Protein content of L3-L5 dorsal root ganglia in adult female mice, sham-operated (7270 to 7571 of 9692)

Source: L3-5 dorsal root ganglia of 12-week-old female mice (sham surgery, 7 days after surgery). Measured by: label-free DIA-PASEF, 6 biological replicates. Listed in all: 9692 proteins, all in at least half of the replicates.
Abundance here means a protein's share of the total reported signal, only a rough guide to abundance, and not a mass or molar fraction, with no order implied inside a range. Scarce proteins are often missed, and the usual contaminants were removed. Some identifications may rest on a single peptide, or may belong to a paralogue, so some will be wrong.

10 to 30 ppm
Adat1 (tRNA-specific adenosine deaminase 1); Aldh1a3 (Retinaldehyde dehydrogenase 3); Amigo3 (Amphoterin-induced protein 3); Anapc10 (Anaphase-promoting complex subunit 10); Ankrd27 (Ankyrin repeat domain-containing protein 27); Anln (Anillin); Ano3 (Anoctamin-3); Aptx (Aprataxin); Arhgap42 (Rho GTPase-activating protein 42); Arhgap6 (Rho GTPase-activating protein 6); Asic1 (Acid-sensing ion channel 1); Asic3 (Acid-sensing ion channel 3); Asnsd1 (Asparagine synthetase domain-containing protein 1); Astn2 (Astrotactin-2); Atf7ip (Activating transcription factor 7-interacting protein 1); Atp11b (Phospholipid-transporting ATPase IF); Atpaf2 (ATP synthase mitochondrial F1 complex assembly factor 2); Aven (Cell death regulator Aven); Azi2 (5-azacytidine-induced protein 2); B4galnt4 (N-acetyl-beta-glucosaminyl-glycoprotein 4-beta-N-acetylgalactosaminyltransferase 1); B9d1 (B9 domain-containing protein 1); Bag4 (BAG family molecular chaperone regulator 4).
Banp (Protein BANP); Bcl2l14 (Apoptosis facilitator Bcl-2-like protein 14); Bcl7b (B-cell CLL/lymphoma 7 protein family member B); Bloc1s1 (Biogenesis of lysosome-related organelles complex 1 subunit 1); Borcs8 (BLOC-1-related complex subunit 8); Brd7 (Bromodomain-containing protein 7); Bri3 (Membrane protein BRI3); Btbd1 (BTB/POZ domain-containing protein 1); C1ra (Complement C1r-A subcomponent); Cacna1b (Voltage-dependent N-type calcium channel subunit alpha-1B); Cacna2d2 (Voltage-dependent calcium channel subunit alpha-2/delta-2); Camta1 (Calmodulin-binding transcription activator 1); Capn6 (Calpain-6); Cblb (E3 ubiquitin-protein ligase CBL-B); Ccndbp1 (Cyclin-D1-binding protein 1); Ccnl1 (Cyclin-L1); Cdh6 (Cadherin-6); Cdkal1 (Threonylcarbamoyladenosine tRNA methylthiotransferase); Ces1d (Carboxylesterase 1D); Chchd7 (Coiled-coil-helix-coiled-coil-helix domain-containing protein 7); Chst15 (Carbohydrate sulfotransferase 15); Clec11a (C-type lectin domain family 11 member A).
Clvs2 (Clavesin-2); Cmklr1 (Chemerin-like receptor 1); Cnnm2 (Metal transporter CNNM2); Coa6 (Cytochrome c oxidase assembly factor 6 homolog); Cox16 (Cytochrome c oxidase assembly protein COX16 homolog, mitochondrial); Crybg3 (Beta/gamma crystallin domain-containing protein 3); Cthrc1 (Collagen triple helix repeat-containing protein 1); Ctu1 (Cytoplasmic tRNA 2-thiolation protein 1); Cxxc1 (CXXC-type zinc finger protein 1); Ddx51 (ATP-dependent RNA helicase DDX51); Dhx34 (Probable ATP-dependent RNA helicase DHX34); Dnajc15 (DnaJ homolog subfamily C member 15); Emilin2 (EMILIN-2); Erbb2 (Receptor tyrosine-protein kinase erbB-2); Faxc (Failed axon connections homolog); Fbxo44 (F-box only protein 44); Fgd4 (FYVE, RhoGEF and PH domain-containing protein 4); Fnip1 (Folliculin-interacting protein 1); Foxk2 (Forkhead box protein K2); Foxo3 (Forkhead box protein O3); Ftsj3 (pre-rRNA 2'-O-ribose RNA methyltransferase FTSJ3); Fxyd6 (FXYD domain-containing ion transport regulator 6).
Fzd7 (Frizzled-7); Gab2 (GRB2-associated-binding protein 2); Gemin6 (Gem-associated protein 6); Glb1l2 (Beta-galactosidase-1-like protein 2); Glcci1 (Glucocorticoid-induced transcript 1 protein); Gon7 (EKC/KEOPS complex subunit GON7); Gpr158 (Metabotropic glycine receptor); Gps2 (G protein pathway suppressor 2); Gtf2h3 (General transcription factor IIH subunit 3); Gucy1a1 (Guanylate cyclase soluble subunit alpha-1); H2-DMb1 (Class II histocompatibility antigen, M beta 1 chain); Hcfc2 (Host cell factor 2); Ift27 (Intraflagellar transport protein 27 homolog); Ift74 (Intraflagellar transport protein 74 homolog); Iftap (Intraflagellar transport-associated protein); Ino80 (Chromatin-remodeling ATPase INO80); Ino80c (INO80 complex subunit C); Itga2b (Integrin alpha-IIb); Itprip (Inositol 1,4,5-trisphosphate receptor-interacting protein); Josd1 (Josephin-1); Kcnq2 (Potassium voltage-gated channel subfamily KQT member 2); Kctd6 (BTB/POZ domain-containing protein KCTD6).
Klhl36 (Kelch-like protein 36); L3hypdh (Trans-L-3-hydroxyproline dehydratase); Lbp (Lipopolysaccharide-binding protein); Lhfpl6 (LHFPL tetraspan subfamily member 6 protein); Lin9 (Protein lin-9 homolog); Lrrtm4 (Leucine-rich repeat transmembrane neuronal protein 4); Lyrm1 (LYR motif-containing protein 1); Maf (Transcription factor Maf); Map3k11 (Mitogen-activated protein kinase kinase kinase 11); Med12 (Mediator of RNA polymerase II transcription subunit 12); Med18 (Mediator of RNA polymerase II transcription subunit 18); Mfsd3 (Major facilitator superfamily domain-containing protein 3); Mpeg1 (Macrophage-expressed gene 1 protein); Mrm3 (rRNA methyltransferase 3, mitochondrial); Mrpl35 (Large ribosomal subunit protein bL35m); N4bp1 (NEDD4-binding protein 1); Nacc1 (Nucleus accumbens-associated protein 1); Ncor1 (Nuclear receptor corepressor 1); Negr1 (Neuronal growth regulator 1); Neurl4 (Neuralized-like protein 4); Nfx1 (Transcriptional repressor NF-X1); Nfyc (Nuclear transcription factor Y subunit gamma).
Nlrc3 (Protein NLRC3); Nmnat2 (Nicotinamide/nicotinic acid mononucleotide adenylyltransferase 2); Nol10 (Nucleolar protein 10); Nol7 (U3 small nucleolar RNA-associated protein NOL7); Nop14 (Nucleolar protein 14); Nuak1 (NUAK family SNF1-like kinase 1); Odf2 (Outer dense fiber protein 2); Pacc1 (Proton-activated chloride channel); Pde10a (cAMP and cAMP-inhibited cGMP 3',5'-cyclic phosphodiesterase 10A); Pde1b (Dual specificity calcium/calmodulin-dependent 3',5'-cyclic nucleotide phosphodiesterase 1B); Phactr4 (Phosphatase and actin regulator 4); Pipox (Peroxisomal sarcosine oxidase); Pknox2 (Homeobox protein PKNOX2); Plekhg2 (Pleckstrin homology domain-containing family G member 2); Plod2 (Procollagen-lysine,2-oxoglutarate 5-dioxygenase 2); Plpp7 (Inactive phospholipid phosphatase 7); Pold2 (DNA polymerase delta subunit 2); Pou4f1/Pou4f2 (POU domain, class 4, transcription factor 1); Ppp1r14c (Protein phosphatase 1 regulatory subunit 14C); Ppp1r3e (Protein phosphatase 1 regulatory subunit 3E); Prtn3 (Myeloblastin); Ptcd2 (Pentatricopeptide repeat-containing protein 2, mitochondrial).
Ptpn4 (Tyrosine-protein phosphatase non-receptor type 4); Pus7l (Pseudouridylate synthase PUS7L); R3hdm2 (R3H domain-containing protein 2); Rab29 (Ras-related protein Rab-7L1); Ralgapa2 (Ral GTPase-activating protein subunit alpha-2); Rasl12 (Ras-like protein family member 12); Rbfa (Putative ribosome-binding factor A, mitochondrial); Rbl2 (Retinoblastoma-like protein 2); Rcl1 (RNA 3'-terminal phosphate cyclase-like protein); Rcor1 (REST corepressor 1); Rdh12 (Retinol dehydrogenase 12); Reln (Reelin); Rfc5 (Replication factor C subunit 5); Rftn1 (Raftlin); Rfx1 (MHC class II regulatory factor RFX1); Rgl1 (Ral guanine nucleotide dissociation stimulator-like 1); Rgp1 (RAB6A-GEF complex partner protein 2); Ripk2 (Receptor-interacting serine/threonine-protein kinase 2); Rnaseh2b (Ribonuclease H2 subunit B); Rnf112 (RING finger protein 112); Rps6ka6 (Ribosomal protein S6 kinase alpha-6); Rrp1b (Ribosomal RNA processing protein 1 homolog B).
Runx2 (Runt-related transcription factor 2); Samd4a (Protein Smaug homolog 1); Scaf1 (Splicing factor, arginine/serine-rich 19); Sdk1 (Protein sidekick-1); Sec22a (Vesicle-trafficking protein SEC22a); Sema4d (Semaphorin-4D); Sema5a (Semaphorin-5A); Sephs2 (Selenide, water dikinase 2); Sez6l (Seizure 6-like protein); Slc2a8 (Solute carrier family 2, facilitated glucose transporter member 8); Slc31a1 (High affinity copper uptake protein 1); Slc35b1 (Solute carrier family 35 member B1); Slc38a1 (Sodium-coupled neutral amino acid symporter 1); Slc7a7 (Y+L amino acid transporter 1); Smc4 (Structural maintenance of chromosomes protein 4); Smim20 (Small integral membrane protein 20); Snrk (SNF-related serine/threonine-protein kinase); Sostdc1 (Sclerostin domain-containing protein 1); Sox2 (Transcription factor SOX-2); Stxbp4 (Syntaxin-binding protein 4); Tab3 (TGF-beta-activated kinase 1 and MAP3K7-binding protein 3); Tenm3 (Teneurin-3).
Tgfbr1 (TGF-beta receptor type-1); Th (Tyrosine 3-monooxygenase); Tle4 (Transducin-like enhancer protein 4); Tm4sf1 (Transmembrane 4 L6 family member 1); Tm7sf3 (Transmembrane 7 superfamily member 3); Tmcc1 (Transmembrane and coiled-coil domains protein 1); Tmco3 (Transmembrane and coiled-coil domain-containing protein 3); Tmub2 (Transmembrane and ubiquitin-like domain-containing protein 2); Traf7 (E3 ubiquitin-protein ligase TRAF7); Trmt61a (tRNA (adenine(58)-N(1))-methyltransferase catalytic subunit TRMT61A); Trpa1 (Transient receptor potential cation channel subfamily A member 1); Ttc8 (Tetratricopeptide repeat protein 8); Tusc2 (Tumor suppressor candidate 2); Txlng (Gamma-taxilin); Txndc16 (Thioredoxin domain-containing protein 16); Tysnd1 (Peroxisomal leader peptide-processing protease); Ulk1 (Serine/threonine-protein kinase ULK1); Unk (RING finger protein unkempt homolog); Vcpkmt (Protein N-lysine methyltransferase METTL21D); Was (Actin nucleation-promoting factor WAS); Wdr20 (WD repeat-containing protein 20); Wdr3 (WD repeat-containing protein 3).
Wdr35 (WD repeat-containing protein 35); Wdr73 (Integrator complex assembly factor WDR73); Xrcc4 (DNA repair protein XRCC4); Yeats4 (YEATS domain-containing protein 4); Zcchc18 (Zinc finger CCHC domain-containing protein 18); Zdhhc23 (Palmitoyltransferase ZDHHC23); Zdhhc7 (Palmitoyltransferase ZDHHC7); Zfhx3 (Zinc finger homeobox protein 3); Zmynd11 (Zinc finger MYND domain-containing protein 11); Znf706 (Zinc finger protein 706).

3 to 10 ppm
Adcyap1 (Pituitary adenylate cyclase-activating polypeptide); Adgrb2 (Adhesion G protein-coupled receptor B2); Adgrl2 (Adhesion G protein-coupled receptor L2); Alg13 (UDP-N-acetylglucosamine transferase subunit ALG13); Ap1g2 (AP-1 complex subunit gamma-like 2); Apaf1 (Apoptotic protease-activating factor 1); Atat1 (Alpha-tubulin N-acetyltransferase 1); B4galt1 (Beta-1,4-galactosyltransferase 1); Bace1 (Beta-secretase 1); Bok (Bcl-2-related ovarian killer protein); Brat1 (Integrator complex assembly factor BRAT1).
C1galt1c1 (C1GALT1-specific chaperone 1); Chd5 (Chromodomain-helicase-DNA-binding protein 5); Chd7/Chd8/Chd9 (Chromodomain-helicase-DNA-binding protein 7); Clock (Circadian locomoter output cycles protein kaput); Cluap1 (Clusterin-associated protein 1); Cmss1 (Protein CMSS1); Col8a1 (Collagen alpha-1(VIII) chain); Cpb2 (Carboxypeptidase B2); Ctdsp2 (Carboxy-terminal domain RNA polymerase II polypeptide A small phosphatase 2); Ctdspl (CTD small phosphatase-like protein); Ddx54 (ATP-dependent RNA helicase DDX54).
Dennd2b (DENN domain-containing protein 2B); Dhx33 (ATP-dependent RNA helicase DHX33); Doc2a/Rph3a (Double C2-like domain-containing protein alpha); Dph7 (Diphthine methyltransferase); Dsp (Desmoplakin); Dvl2 (Segment polarity protein dishevelled homolog DVL-2); Ebf2 (Transcription factor COE2); Elovl6 (Very long chain fatty acid elongase 6); Eva1b (Protein eva-1 homolog B); Fam135b (Protein FAM135B); Fem1aa (Protein fem-1 homolog A-A).
Fkbp11 (Peptidyl-prolyl cis-trans isomerase FKBP11); Flrt2 (Leucine-rich repeat transmembrane protein FLRT2); Fmn2 (Formin-2); Gabra1/Gabra2/Gabra3 (Gamma-aminobutyric acid receptor subunit alpha-1); Gpatch11 (G patch domain-containing protein 11); Hat1 (Histone acetyltransferase type B catalytic subunit); Hcn4 (Potassium/sodium hyperpolarization-activated cyclic nucleotide-gated channel 4); Helb (DNA helicase B); Igfals (Insulin-like growth factor-binding protein complex acid labile subunit); Ints2 (Integrator complex subunit 2); Irak1 (Interleukin-1 receptor-associated kinase 1).
Irf2 (Interferon regulatory factor 2); Kctd5 (BTB/POZ domain-containing protein KCTD5); Kctd7 (BTB/POZ domain-containing protein KCTD7); Kmt2c (Histone-lysine N-methyltransferase 2C); Kptn (KICSTOR complex protein kaptin); Lage3 (EKC/KEOPS complex subunit Lage3); Litaf (Lipopolysaccharide-induced tumor necrosis factor-alpha factor homolog); Ly6e (Lymphocyte antigen 6E); Malrd1 (MAM and LDL-receptor class A domain-containing protein 1); Man1a1 (Mannosyl-oligosaccharide 1,2-alpha-mannosidase IA); Mcm3 (DNA replication licensing factor MCM3).
Mier1 (Mesoderm induction early response protein 1); Mill2 (MHC class I-like protein MILL2); Nbr1 (Next to BRCA1 gene 1 protein); Nckap1l (Nck-associated protein 1-like); Nt5dc1 (5'-nucleotidase domain-containing protein 1); Nudt1 (Oxidized purine nucleoside triphosphate hydrolase); Osmr (Oncostatin-M-specific receptor subunit beta); Parm1 (Prostate androgen-regulated mucin-like protein 1 homolog); Pik3cb (Phosphatidylinositol 4,5-bisphosphate 3-kinase catalytic subunit beta isoform); Pm20d1 (N-fatty-acyl-amino acid synthase/hydrolase PM20D1); Prkrip1 (PRKR-interacting protein 1).
Prxl2c (Peroxiredoxin-like 2C); Rassf8 (Ras association domain-containing protein 8); Rhoj (Rho-related GTP-binding protein RhoJ); Riox2 (Ribosomal oxygenase 2); Rpgr (X-linked retinitis pigmentosa GTPase regulator); Serf2 (Small EDRK-rich factor 2); Setd1b (Histone-lysine N-methyltransferase SETD1B); Slc22a17 (Solute carrier family 22 member 17); Slc25a45 (Solute carrier family 25 member 45); Slc39a14 (Metal cation symporter ZIP14); Smim13 (Small integral membrane protein 13).
Snx24 (Sorting nexin-24); Spout1 (28S rRNA (uridine-N(3))-methyltransferase); Szrd1 (SUZ RNA-binding domain-containing); Tdp2 (Tyrosyl-DNA phosphodiesterase 2); Timm8b (Mitochondrial import inner membrane translocase subunit Tim8 B); Tpd52l1 (Tumor protein D53); Traf6 (TNF receptor-associated factor 6); Trmt44 (Probable tRNA (uracil-O(2)-)-methyltransferase); Tsen54 (tRNA-splicing endonuclease subunit Sen54); Ttll5 (Tubulin polyglutamylase TTLL5); Unc79 (Protein unc-79 homolog).
Usp22 (Ubiquitin carboxyl-terminal hydrolase 22); Utp4 (U3 small nucleolar RNA-associated protein 4 homolog); Vav1 (Proto-oncogene vav); Wsb2 (WD repeat and SOCS box-containing protein 2); Zeb1 (Zinc finger E-box-binding homeobox 1); Zscan26 (Zinc finger and SCAN domain-containing protein 26).